# Escherichia coli bcsB Cyclic di-GMP-binding protein [P37652]

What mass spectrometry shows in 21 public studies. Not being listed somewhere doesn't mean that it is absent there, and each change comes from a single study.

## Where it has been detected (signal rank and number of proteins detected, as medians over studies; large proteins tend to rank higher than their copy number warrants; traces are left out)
biofilm	#490 of 2500 (1 study)
cultured cells	#940 of 2100 (14 studies, middle half 800 to 1200)

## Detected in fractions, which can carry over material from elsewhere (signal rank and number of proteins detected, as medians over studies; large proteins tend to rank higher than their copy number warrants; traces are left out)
cultured cells, membrane vesicles, gradient fraction 4	#320 of 2000 (1 study)
cultured cells, membrane vesicles, gradient fraction 3	#310 of 1600 (1 study)
cultured cells, membrane vesicles, gradient fraction 5	#350 of 2000 (1 study)
cultured cells, membrane vesicles, gradient fraction 6	#400 of 2000 (1 study)
cultured cells, membranes	#460 of 2000 (1 study)
cultured cells, membrane vesicles, gradient fraction 7	#500 of 2000 (1 study)
cultured cells, membrane vesicles, gradient fraction 11	#560 of 1900 (1 study)

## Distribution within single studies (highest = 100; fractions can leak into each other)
fractions of cultured cells: membrane vesicles, gradient fraction 4 100, membrane vesicles, gradient fraction 3 90, membrane vesicles, gradient fraction 5 84, membrane vesicles, gradient fraction 6 68, down to membrane vesicles 36

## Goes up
EPEC-1 infection (2 h) vs uninfected — human SNU-C5 colorectal cancer cells — 9-fold (n=2)
EPEC-2 infection (2 h) vs uninfected — human SNU-C5 colorectal cancer cells — 7.5-fold (n=2)
EPEC-1 TirAA infection (2 h) vs uninfected — human SNU-C5 colorectal cancer cells — 10-fold (n=2)

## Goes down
norvaline added vs no addition, editing-deficient IleRS — Escherichia coli K-12 cells — quantified only in ed blank (n=4)
early stationary phase vs exponential phase — Escherichia coli K-12 DH5α cells grown in M9LB medium — 1.6-fold (n=3)
nitroxoline-resistant mutant M1 vs wild type — Escherichia coli ATCC 25922 grown to early stationary phase in Mueller-Hinton broth — 1.8-fold (n=4)
nitroxoline-resistant mutant M7 vs wild type — Escherichia coli ATCC 25922 grown to early stationary phase in Mueller-Hinton broth — 1.6-fold (n=4)
nitroxoline-resistant mutant M10 vs wild type — Escherichia coli ATCC 25922 grown to early stationary phase in Mueller-Hinton broth — 1.6-fold (n=4)
lon E240K suppressor vs rnpA49 parent, both at 40 C — Escherichia coli K-12 MG1655 cultures — 1.9-fold (n=2)
stationary phase (22 h) vs exponential phase (3 h) — Escherichia coli BLR(DE3) cells grown in Luria Bertani broth — 3.8-fold (n=5)

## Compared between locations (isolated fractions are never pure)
Tris/Triton X-100-soluble fraction vs Tris-soluble fraction — Escherichia coli K-12 MG1655 cells grown in LB to early stationary phase — quantified only in Triton-soluble (n=3)